**Gpld1, Phosphatidylinositol-glycan-specific phospholipase D in Mus musculus [O70362]**

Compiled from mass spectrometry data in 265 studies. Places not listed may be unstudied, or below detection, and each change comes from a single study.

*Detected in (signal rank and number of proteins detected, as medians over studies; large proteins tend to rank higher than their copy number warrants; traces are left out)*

- synovial fluid [#99 of 2000 (1 study)]
- efferent mesenteric lymph [#45 of 350 (1 study)]
- ascites [#92 of 1500 (2 studies, 82 to 100)]
- afferent mesenteric lymph [#53 of 330 (1 study)]
- blood serum [#63 of 350 (7 studies, 44 to 110)]
- blood plasma [#71 of 450 (20 studies, middle half 53 to 81)]
- cerebrospinal fluid [#210 of 1100 (7 studies, 140 to 330)]
- bloodstream-form parasites (Trypanosoma brucei brucei with Mus musculus) [#510 of 5300 (1 study)]
- embryo [#560 of 5700 (1 study)]
- feces (microbial community with Mus musculus) [#230 of 750 (1 study)]
- blood plasma (Mus musculus with Candida albicans) [#180 of 450 (1 study)]
- peritoneal fluid [#110 of 160 (1 study)]
- saliva [#470 of 2700 (1 study)]
- astrocytes [#760 of 6200 (1 study)]
- subcutaneous white adipose tissue [#960 of 6100 (3 studies, 950 to 2300)]
- bronchoalveolar lavage fluid [#620 of 1900 (2 studies, 270 to 960)]
- liver endothelial cells [#930 of 4100 (1 study)]
- tear fluid [#530 of 1300 (2 studies, 290 to 770)]
- gonadal adipose tissue [#1300 of 6400 (1 study)]
- splenic red pulp macrophages [#1400 of 6400 (1 study)]
- lung tumor [#1300 of 4400 (1 study)]
- microglia [#1600 of 6100 (8 studies, middle half 1300 to 2000)]
- tendon [#1100 of 3000 (2 studies, 410 to 1800)]
- bone marrow [#1800 of 7600 (2 studies, 1600 to 2100)]
- subcutaneous adipose tissue [#1700 of 6200 (2 studies, 930 to 2400)]
- dorsal root ganglion [#2000 of 8800 (2 studies, 1800 to 2200)]
- sciatic nerve [#1800 of 7000 (3 studies, 1300 to 2700)]
- neuroblastoma tumor [#2000 of 8200 (2 studies, 1800 to 2100)]
- cecal contents (microbial community with Mus musculus) [#930 of 1800 (1 study)]
- adipose tissue [#1800 of 6500 (1 study)]
- heart left ventricle [#1500 of 4700 (2 studies, 590 to 2500)]
- visceral adipose tissue [#1800 of 6300 (2 studies, 1200 to 2500)]
- stomach [#2100 of 7700 (3 studies, 1700 to 2500)]
- heart infarct border zone [#1300 of 2900 (1 study)]
- cerebral microvessels [#1200 of 2300 (1 study)]
- urine [#1100 of 2000 (1 study)]
- paw skin [#2200 of 6900 (2 studies, 2100 to 2300)]
- peritoneal macrophages [#2200 of 6800 (1 study)]
- nucleus pulposus [#1700 of 4300 (1 study)]
- right atrium [#2100 of 5500 (2 studies, 1600 to 2500)]
- epididymal white adipose tissue [#2100 of 5500 (4 studies, 1200 to 2800)]
- liver [#2100 of 5300 (67 studies, middle half 1800 to 2400)]
- dorsal root ganglion macrophages [#1200 of 1900 (1 study)]
- left atrium [#2100 of 5300 (2 studies, 1700 to 2500)]
- cecal submucosal edema [#1300 of 2100 (1 study)]
- right ventricle [#2200 of 5100 (1 study)]
- aorta [#2000 of 4200 (2 studies, 1900 to 2100)]
- spinal cord macrophages [#2900 of 8400 (1 study)]
- hypothalamus [#2600 of 6700 (4 studies, 2200 to 4200)]
- cortex [#2600 of 6700 (1 study)]
- RAW264.7 cells [#1700 of 2800 (1 study)]
- heart [#2000 of 3800 (18 studies, middle half 1500 to 2600)]
- prostate [#1900 of 3100 (2 studies, 1800 to 2000)]
- large intestine [#3000 of 7300 (1 study)]
- forebrain [#3000 of 7600 (1 study)]
- spinal cord [#2600 of 5400 (2 studies, 1900 to 3200)]
- femur [#2800 of 6200 (1 study)]
- hippocampus [#3000 of 6800 (3 studies, 2400 to 3600)]
- colon epithelial cells [#3200 of 7700 (1 study)]
- hepatocytes [#3000 of 6600 (3 studies, 780 to 3300)]
- pancreatic islets [#3400 of 8400 (3 studies, 3100 to 3700)]
- spleen [#3300 of 8100 (7 studies, 2000 to 5800)]
- jejunum [#3300 of 7600 (2 studies, 2800 to 3800)]
- thalamus [#3500 of 8800 (1 study)]
- ovary [#3100 of 6900 (2 studies, 2000 to 4200)]
- lung [#3000 of 6300 (13 studies, middle half 2000 to 3900)]
- brown adipose tissue [#2600 of 4700 (8 studies, middle half 2100 to 2900)]
- colon (Mus musculus with Citrobacter rodentium) [#2600 of 4700 (1 study)]
- primary hepatocytes [#2700 of 4900 (2 studies, 2300 to 3200)]
- midbrain [#2800 of 5100 (1 study)]
- left ventricle [#2800 of 4900 (3 studies, 1900 to 3200)]
- kidney [#3100 of 5900 (10 studies, middle half 2600 to 3900)]
- skin [#3000 of 5400 (2 studies, 1300 to 4700)]
- liver sinusoidal endothelial cells [#3300 of 6500 (1 study)]
- muscle-tendon junction [#2400 of 3400 (1 study)]
- skeletal muscle [#2800 of 4600 (3 studies, 1700 to 4400)]
- thoracic aorta [#3700 of 7900 (1 study)]
- pancreas [#3700 of 7900 (1 study)]
- mammary xenograft tumor (Homo sapiens with Mus musculus) [#3800 of 8100 (1 study)]
- soleus muscle [#2900 of 4800 (1 study)]
- sperm [#2800 of 4600 (2 studies, 2300 to 3400)]
- brain endothelial cells [#2800 of 4300 (5 studies, 1700 to 4000)]
- small intestine [#3100 of 5200 (1 study)]
- forearm bone [#3500 of 6400 (1 study)]
- intestine [#3900 of 7800 (2 studies, 2800 to 5100)]
- peritoneal exudate cells [#3100 of 4700 (1 study)]
- brain [#4100 of 7400 (11 studies, middle half 3700 to 4700)]
- peritoneal mast cells [#3200 of 4700 (1 study)]
- cardiomyocytes [#3700 of 5500 (1 study)]
- cerebellum [#3900 of 6300 (2 studies, 3300 to 4500)]
- cerebral cortex [#4200 of 6800 (3 studies, 3700 to 4800)]
- testis [#4700 of 7800 (4 studies, 2600 to 6000)]
- pelvis [#4200 of 6100 (1 study)]
- glomeruli [#5500 of 9700 (1 study)]
- colon [#5300 of 8800 (3 studies, 4800 to 5500)]
- retina [#5100 of 7700 (1 study)]
- kidney glomerulus [#5600 of 8800 (1 study)]
- gonadal white adipocytes [#5200 of 7600 (1 study)]
- thymus [#5400 of 8000 (1 study)]
- striatum [#5400 of 7800 (3 studies, 3300 to 5500)]

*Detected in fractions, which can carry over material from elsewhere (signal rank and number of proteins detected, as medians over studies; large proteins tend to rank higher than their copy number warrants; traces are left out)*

- blood serum, glycoprotein enrichment [#33 of 600 (1 study)]
- blood serum, depleted of abundant proteins [#48 of 740 (5 studies, 45 to 110)]
- blood serum, LDL [#51 of 400 (1 study)]
- blood serum, HDL [#92 of 610 (1 study)]
- blood plasma, extracellular vesicles [#200 of 1500 (3 studies, 130 to 320)]
- primary hepatocytes, culture medium [#370 of 2900 (1 study)]
- SCLC cells, extracellular vesicles [#630 of 2300 (1 study)]
- liver, mitochondria [#630 of 2200 (1 study)]
- heart left ventricle, soluble fraction [#870 of 3800 (1 study)]
- cerebral cortex, cytosol [#2400 of 8200 (1 study)]

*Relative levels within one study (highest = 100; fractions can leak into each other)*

- liver 100, kidney 78, brain 54
- liver 100, kidney 59, brain 42
- subcutaneous white adipose tissue 100, heart 67, gonadal adipose tissue 64, lung 52, down to small intestine 21
- dorsal spinal cord 100, dorsal root ganglion 35, sciatic nerve 34, paw skin 26

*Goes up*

- high-fat diet vs normal chow diet — aorta arch of adult male Ldlr-/- mice — 2.9-fold (n=5)
- high-fat diet vs regular chow diet, 3 months — aorta of Ldlr-deficient mice — 3.1-fold (n=4)
- high-fat diet vs chow diet, both without exercise — blood plasma of male C57BL/6J mice — 1.8-fold (n=11)
- adenine-induced chronic kidney disease vs control diet, both vehicle-treated — tibial bone marrow of adult male C57BL/6JCrl mice — 2-fold (n=5)
- pexidartinib (PLX3397) microglia depletion vs untreated control — cerebrospinal fluid of 3-month-old C57BL/6J mice — 1.7-fold (n=9)
- wild-type C. rodentium-attached cells (6 dpi) vs uninfected — EpCAM+ colonic epithelial cells sorted from distal colon of C57BL/6 mice — 1.5-fold (n=3)
- CRM12 C. rodentium-attached cells (6 dpi) vs uninfected — EpCAM+ colonic epithelial cells sorted from distal colon of C57BL/6 mice — 1.4-fold (n=3)
- adenine-induced chronic kidney disease vs control diet, both vehicle-treated — tibial cortical bone of adult male C57BL/6JCrl mice with bone marrow removed — 1.8-fold (n=5)
- wild-type Citrobacter rodentium infection vs uninfected — intestinal epithelial cells isolated from the colon of mice — 1.4-fold (n=2)
- hepatocyte-specific Atg7 knockout vs control — cytoplasmic fraction of livers from 3-month-old C57BL/6 mice — 1.7-fold
- hepatocyte Atg7 knockout with p62 S351A vs control — cytoplasmic fraction of livers from 3-month-old C57BL/6 mice — 1.7-fold
- bleomycin (21 days) vs PBS, in wild type — lung of adult C57BL/6J mice — 1.4-fold (n=3)
- cerulein-induced acute pancreatitis vs sham — pancreas of mice — 2.5-fold (n=6)
- skin incision vs sham — skin of mice — 1.7-fold (n=3)
- imiquimod with vehicle gel vs vehicle gel only — back skin of adult mice — 2.1-fold (n=6)
- 4 weeks vs 1 week of age — spleen of C57BL/6J mice — 2.4-fold (n=10)

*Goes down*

- Candida albicans infection vs naive, in wild-type mice — blood plasma of C57BL/6J wild-type mice — 3.7-fold (n=6)
- yeast infection (72 h) vs naive, in wild-type mice — blood plasma of 8-week-old C57BL/6J wild-type mice — 3.7-fold (n=6)
- 5 days after Trypanosoma brucei brucei infection vs before infection, in control Black mice — blood plasma of C57BL/6 (Black) mice — 3.8-fold (n=4)
- 5 days after Trypanosoma brucei brucei infection vs before infection, in haptoglobin-knockout mice — blood plasma of haptoglobin-knockout mice — 2.7-fold (n=4)
- 12 days after Trypanosoma brucei brucei infection vs before infection, in control Black mice — blood plasma of C57BL/6 (Black) mice — 2.5-fold (n=3)
- 12 days after Trypanosoma brucei brucei infection vs before infection, in haptoglobin-knockout mice — blood plasma of haptoglobin-knockout mice — 1.7-fold (n=3)
- malaria-associated ARDS at 7 days post-infection vs uninfected control — serum of adult male DBA/2 mice — 1.7-fold (n=4)
- malaria-associated ARDS at 7 days post-infection vs uninfected control — DTT/ACN-treated serum of adult male DBA/2 mice — 4.4-fold (n=4)
- malaria-associated ARDS at 9 days post-infection vs uninfected control — DTT/ACN-treated serum of adult male DBA/2 mice — 4.4-fold (n=4)
- malaria-associated ARDS at 7 days post-infection vs uninfected control — TCA/acetone-precipitated serum of adult male DBA/2 mice — 1.7-fold (n=4)
- 8 weeks high-fat diet vs 8 weeks regular chow — epididymal visceral white adipose tissue of mice — 5-fold (n=5)
- 4 weeks high-fat diet then 4 weeks chow vs 8 weeks regular chow — epididymal visceral white adipose tissue of mice — 8.9-fold (n=5)
- cardiac-specific Cox10 knockout vs wild type — heart of young mice — 1.5-fold (n=5)
- ischemia-reperfusion injury vs sham, both on methionine-deprived diet — kidney of male mice — 1.6-fold (n=3)
- SEKI melanoma xenograft cachexia vs tumour-free controls, females — liver of BALB/c nude mice — 1.5-fold (n=2)
- SEKI melanoma xenograft cachexia vs tumour-free controls, males — liver of BALB/c nude mice — 1.3-fold (n=2)
- APP NL-G-F knock-in vs wild type, 12 months old — CD11b-positive microglia isolated from cerebrum of mice — 1.7-fold (n=3)
- 24 h 2D culture of primary hepatocytes vs whole liver — primary hepatocytes isolated from liver of adult male C57BL/6NTac mice and 2D-cultured vs liver of adult male C57BL/6NTac mice — 5.2-fold (n=8)
- zileuton vs vehicle gel, both with imiquimod — back skin of adult mice — 1.6-fold (n=6)
- cligosiban vs vehicle gel, both with imiquimod — back skin of adult mice — 1.7-fold (n=6)
- hypoxia vs normoxia, wild type — murine T cells — 2.2-fold (n=4)
- IRE1 knockout vs wild type — murine T cells — 2.1-fold (n=3)
- 5% protein vs 20% protein diet, both high-carbohydrate, wild type — white adipose tissue of mice — 1.6-fold (n=4)

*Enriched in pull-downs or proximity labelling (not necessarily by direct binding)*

- light irradiation (100 mA) vs no light — biotin-labeled proteins enriched from mouse cerebellum after in vivo photo-proximity labeling with GRID2 nanobody Nb381-DBF and labeling reagent 3 (Hyd-PEG4-dBt) — 2.4-fold (n=2)
- LysoTag (L+) lysosome IP vs control (L-) IP — lysosome immunoprecipitates from liver of adult mice — 87-fold (n=3)

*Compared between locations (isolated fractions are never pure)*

- isolated brain endothelial cells vs full brain tissue — Mus musculus — 9.8-fold higher (n=4)
- dorsal spinal cord vs dorsal root ganglia — Mus musculus — 2.9-fold higher (n=6)
- kidney vs brain — Mus musculus — 1.4-fold higher (n=2)
- liver vs brain — Mus musculus — 1.9-fold higher (n=2)
- liver vs brain — Mus musculus — 2.4-fold higher (n=2)
- right atrium vs right ventricle — heart tissue of mice — 1.9-fold higher (n=3)
- tendon vs central muscle — soleus muscle of mice, dissected into parts — 2.3-fold higher (n=4)